**Early alcohol exposure versus none in microglia of mice expressing human P301L tau**

All mice in this comparison received an AAV expressing mutant human P301L tau. Half had undergone a 10-day chronic-plus-binge alcohol exposure in young adulthood, one month before the injection. Brain microglia from male and female C57BL/6 mice were sorted about three months after injection and compared by label-free proteomics. Contrary to the view that alcohol primes microglia for an exaggerated immune response, the study found a blunted microglial response to tau after early alcohol exposure.

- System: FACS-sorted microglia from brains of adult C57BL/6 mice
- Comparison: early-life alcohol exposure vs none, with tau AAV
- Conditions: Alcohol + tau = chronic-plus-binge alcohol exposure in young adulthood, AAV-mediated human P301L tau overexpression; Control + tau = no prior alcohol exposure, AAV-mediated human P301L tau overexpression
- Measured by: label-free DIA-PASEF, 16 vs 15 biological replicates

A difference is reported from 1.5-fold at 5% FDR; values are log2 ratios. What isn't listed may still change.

Of 5434 proteins tested, none was higher and 3 lower in “Alcohol + tau” than in “Control + tau”.

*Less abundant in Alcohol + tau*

| Gene name | Accession | Protein | Log2 ratio | Same direction in |
| --- | --- | --- | --- | --- |
| Ahnak | E9Q616 | AHNAK nucleoprotein | -0.7 | 13/13 |
| Fth1 | P09528 | Ferritin heavy chain | -0.7 | 15/16 |
| Ftl1 | P29391 | Ferritin light chain 1 | -0.7 | 15/16 |

Ferritin heavy and light chains and AHNAK are lower after alcohol exposure. Ferritin rises in microglia in response to tau, and the lower level here mostly reflects a smaller tau-induced increase in alcohol-exposed mice, not a general effect of alcohol. Vector-injected mice with or without alcohol have ferritin levels close to the alcohol-exposed tau group. Replicates are repeat measurements from 7 to 8 mice per group, so they are not all independent animals.